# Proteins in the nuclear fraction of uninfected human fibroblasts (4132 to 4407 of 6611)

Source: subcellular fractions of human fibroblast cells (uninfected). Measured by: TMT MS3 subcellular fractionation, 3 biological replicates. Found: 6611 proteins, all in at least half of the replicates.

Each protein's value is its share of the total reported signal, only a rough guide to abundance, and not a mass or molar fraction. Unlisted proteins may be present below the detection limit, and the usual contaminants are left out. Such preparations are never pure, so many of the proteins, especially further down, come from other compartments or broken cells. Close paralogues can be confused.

gene,share (ppm),usual location
CROT,45,peroxisome
PSMG1,45,cytoplasm and endoplasmic reticulum
STK38,45,nucleus and cytoplasm
DVL2,45,cell membrane and cytoplasm
LRSAM1,45,cytoplasm
CDK6,45,cytoplasm and nucleus
ZCRB1,45,nucleus and nucleoplasm
POLR2I,45,nucleus and nucleolus
VIPAS39,45,cytoplasm and cytoplasmic vesicle
TMEM65,45,cell membrane and mitochondrion
SNX19,45,early endosome membrane and cytoplasmic vesicle membrane
PTP4A1,45,cell membrane and early endosome
PIAS1,45,nucleus and pml body
TOMM5,45,mitochondrion
TBC1D8B,45,cytoplasm and cytosol
FAU,45,cytoplasm and nucleus
BCL7C,45,
BRMS1L,45,nucleus
PRAF2,45,endosome membrane
TMEM245,44,membrane
NSMAF,44,
EMC4,44,endoplasmic reticulum
FAM120C,44,
MMTAG2,44,
RABEP2,44,cytoplasm and early endosome
BSDC1,44,
BRWD1,44,cytoplasm and nucleus
RHOC,44,cell membrane and cleavage furrow
DSE,44,endoplasmic reticulum and Golgi
KHDC4,44,nucleus and cytoplasm
RAB24,44,cytoplasm and cytosol
SCAMP1,44,Golgi and recycling endosome membrane
RAD23A,44,nucleus
UBE2G2,44,endoplasmic reticulum and lipid droplet
CERCAM,44,endoplasmic reticulum
VAV2,44,
PTDSS2,44,endoplasmic reticulum
TRIAP1,44,mitochondrion
BRAP,44,cytoplasm
CERT1,44,cytoplasm and Golgi
GPNMB,44,cell membrane and melanosome membrane
SDC4,44,membrane and secreted
TRAF2,44,cytoplasm
GXYLT1,44,membrane
FUCA2,44,secreted
OXNAD1,44,
SYDE1,44,
MED6,44,nucleus
NSMCE1,44,nucleus and chromosome
LPGAT1,44,endoplasmic reticulum
DNAJC6,44,cytoplasmic vesicle and clathrin-coated vesicle
KIF13A,44,cytoplasm and cytoskeleton
HERC1,44,membrane and cytoplasm
CEP250,44,cytoplasm and perinuclear region
DCN,44,secreted and extracellular space
ANKRD13A,44,cell membrane and late endosome
KMT2B,44,nucleus
GPATCH11,44,chromosome and centromere
KATNAL1,44,cytoplasm and cytoskeleton
SNX13,44,early endosome membrane
KYAT3,44,
MAML2,44,nucleus
ATP5F1D,44,mitochondrion
PANK4,43,cytoplasm
PLGRKT,43,cell membrane
MRPL57,43,mitochondrion
UEVLD,43,
BIRC2,43,cytoplasm and nucleus
LSM3,43,nucleus
ACY1,43,cytoplasm
ZDHHC13,43,Golgi and cytoplasmic vesicle membrane
TAB1,43,cytoplasm and cytosol
RNASEH2C,43,nucleus
MRPL54,43,mitochondrion
ABCB10,43,mitochondrion
KDM6A,43,nucleus
AGPAT4,43,endoplasmic reticulum
CLK1,43,nucleus
EIF2B5,43,cytoplasm and cytosol
ALPK2,43,basolateral cell membrane
PIKFYVE,43,endosome membrane and early endosome membrane
HDAC3,43,nucleus and chromosome
OSTC,43,endoplasmic reticulum and membrane
PVR,43,cell membrane and secreted
ATP5MF,43,mitochondrion
KNSTRN,43,nucleus and chromosome
CHPF2,43,Golgi
PISD,43,mitochondrion and cytoplasm
RALGPS2,43,cytoplasm and cell membrane
MAPK3,43,cytoplasm and nucleus
CASC3,43,cytoplasm and perinuclear region
PIBF1,43,cytoplasm and cytoskeleton
KLHL7,43,nucleus and cytoplasm
RBPMS,43,nucleus and cytoplasm
LRRC8E,43,cell membrane and endoplasmic reticulum
STXBP4,43,cytoplasm
GJA1,43,cell membrane and cell junction
SPRYD7,43,
RBIS,43,nucleus and nucleolus
CHCHD2P9,43,mitochondrion
FOXC1,43,nucleus
ACVR1,43,membrane
CHUK,43,cytoplasm and nucleus
PABPN1,43,nucleus and cytoplasm
PAAT,43,cytoplasm and mitochondrion
RIPK2,43,cytoplasm and cell membrane
HOOK2,43,cytoplasm and cytoskeleton
SMAP2,43,cytoplasm
IGF1R,43,cell membrane
DHRS7B,43,endoplasmic reticulum
UPP1,43,
NCS1,43,Golgi and postsynaptic density
COMMD3,43,cytoplasm and nucleus
ARID3A,43,nucleus and cytoplasm
VPS26B,43,cytoplasm and membrane
RBSN,43,cell membrane and early endosome membrane
ATRN,43,cell membrane and secreted
GATD1,43,secreted and early endosome
PAK3,42,cytoplasm
TMEM115,42,Golgi
NR2F2,42,nucleus
GCFC2,42,nucleus and nucleoplasm
MYH16,42,
HACL1,42,peroxisome
COX19,42,cytoplasm and cytosol
HINT2,42,mitochondrion
SH3GLB1,42,cytoplasm and Golgi
PCDHGB4,42,cell membrane
SEC14L1,42,cytoplasm and Golgi
LOXL1,42,secreted and extracellular space
ACTR6,42,cytoplasm and cytoskeleton
SLC39A10,42,cell membrane and apical cell membrane
MACROD1,42,nucleus
C1D,42,nucleus and cytoplasm
MRPS2,42,mitochondrion
CENPT,42,nucleus and chromosome
TBC1D2B,42,early endosome
ARMC9,42,cytoplasm and cytoskeleton
GRK2,42,cytoplasm and cell membrane
POLR2J,42,nucleus
RNF113A,42,nucleus
ETS1,42,nucleus and cytoplasm
EGLN1,42,cytoplasm and nucleus
FHL3,42,nucleus and cytoplasm
ESCO2,42,nucleus and chromosome
SCAMP3,42,membrane
MAGI1,42,cell junction and tight junction
GPR176,42,cell membrane
URGCP,42,cytoplasm and nucleus
GTF2H5,42,nucleus and cytoplasm
SLBP,42,cytoplasm and nucleus
MGAT2,42,Golgi
RALGAPB,42,
RBM7,42,nucleus and nucleoplasm
CCNB2,42,
MTM1,41,cytoplasm and cell membrane
NDEL1,41,cytoplasm and cytoskeleton
SYNRG,41,cytoplasm and Golgi
CDK5,41,cytoplasm and nucleus
DNPEP,41,cytoplasm
DCUN1D3,41,cell membrane and cytoplasm
DLG3,41,
UBA5,41,cytoplasm and nucleus
TFB1M,41,mitochondrion
ATG7,41,cytoplasm and preautophagosomal structure
MCAT,41,mitochondrion
ERGIC2,41,endoplasmic reticulum and Golgi
AKT2,41,cytoplasm and nucleus
ANKRD50,41,endosome
MAP3K7,41,cytoplasm and cell membrane
TRABD,41,
IFRD1,41,
TXNDC9,41,cytoplasm and nucleus
RPUSD4,41,mitochondrion and nucleus
MRPL30,41,mitochondrion
AKR7A2,41,mitochondrion and Golgi
GALK2,41,
ARL2,41,mitochondrion and cytoplasm
NSMCE4A,41,nucleus and chromosome
TSN,41,cytoplasm and nucleus
RHEB,41,endomembrane system and lysosome
TXNDC15,41,cell projection and cilium membrane
ABCD1,41,peroxisome and mitochondrion
KIAA2013,41,membrane
PPAT,41,
PMF1,41,nucleus and chromosome
SMAD3,41,cytoplasm and nucleus
KIFC3,41,cell junction and adherens junction
DTD1,41,nucleus and cytoplasm
TBC1D13,41,membrane and cytoplasm
FMN1,41,nucleus and cytoplasm
SKA1,41,cytoplasm and cytoskeleton
DYRK1A,41,nucleus
FZD7,41,cell membrane and endosome membrane
CAND2,41,nucleus
RYBP,41,nucleus and cytoplasm
LDAH,41,lipid droplet and endoplasmic reticulum
LRP8,41,cell membrane and secreted
B3GAT3,41,Golgi
MAP1LC3B,41,cytoplasmic vesicle and autophagosome membrane
PPP1R13L,41,cytoplasm and nucleus
MRPL43,40,mitochondrion
UQCC1,40,mitochondrion and cytoplasmic vesicle
SIRPA,40,membrane
MCRIP1,40,nucleus and cytoplasm
TAPBP,40,endoplasmic reticulum
ATPAF1,40,mitochondrion
RAPGEF6,40,cytoplasm and cell membrane
ASMTL,40,
ZNF618,40,nucleus and chromosome
PLPP3,40,cell membrane and basolateral cell membrane
BICRA,40,nucleus
FARS2,40,mitochondrion
PFDN5,40,nucleus and cytoplasm
TMEM201,40,nucleus and cytoplasm
ZCCHC4,40,nucleus and nucleolus
SPR,40,cytoplasm
PTGR3,40,peroxisome
GLCE,40,Golgi
ARHGEF28,40,cytoplasm and cell membrane
WEE1,40,nucleus
SHTN1,40,perikaryon and cell projection
GLIPR1,40,membrane
DCAF8,40,nucleus and cytoplasm
BRCC3,40,nucleus and cytoplasm
NDUFA13,40,mitochondrion and nucleus
TAPT1,40,cytoplasm and cytoskeleton
LMCD1,40,cytoplasm and nucleus
FTH1,40,cytoplasm and lysosome
NAGLU,40,lysosome
DNAJB2,40,cytoplasm and nucleus
CDK5RAP1,40,mitochondrion
SLC7A1,40,cell membrane
TMEM230,40,membrane and Golgi
ITGBL1,40,secreted
IFI35,40,cytoplasm and nucleus
RPL37,40,cytoplasm
DIP2C,40,
LRBA,40,cell membrane and endoplasmic reticulum
TRPM4,40,cell membrane and endoplasmic reticulum
ATG16L1,40,cytoplasm and preautophagosomal structure membrane
COX7A2L,40,mitochondrion
UBE2K,40,cytoplasm
IQSEC1,40,cytoplasm and nucleus
LCLAT1,40,endoplasmic reticulum
METTL15,40,mitochondrion
TP53I11,40,membrane
TGFBRAP1,40,cytoplasm and early endosome
MRPL53,40,mitochondrion
RIDA,40,cytoplasm and nucleus
SLC33A1,40,endoplasmic reticulum
ARRB2,40,cytoplasm and nucleus
CEBPB,40,nucleus and cytoplasm
MCEE,39,mitochondrion
WIPF2,39,cytoplasm and cytoskeleton
UBR2,39,nucleus and chromosome
MGAT5,39,Golgi and secreted
DNASE2,39,lysosome
MRPS21,39,mitochondrion
TNPO2,39,cytoplasm and nucleus
RUFY3,39,cytoplasm and endomembrane system
KANSL1,39,nucleus and chromosome
ANKMY2,39,cell projection and cilium
CHMP6,39,endomembrane system and endosome membrane
TELO2,39,cytoplasm and membrane
CDK4,39,cytoplasm and nucleus
HTRA2,39,mitochondrion and endoplasmic reticulum
NXT2,39,nucleus and cytoplasm
NDUFB4,39,mitochondrion
PFDN1,39,
SUPT4H1,39,nucleus
ARFIP2,39,Golgi
PDCL3,39,cytoplasm and perinuclear region
FSD1,39,cytoplasm and cytoskeleton
TRAM1,39,endoplasmic reticulum
DNAH10,39,cytoplasm and cytoskeleton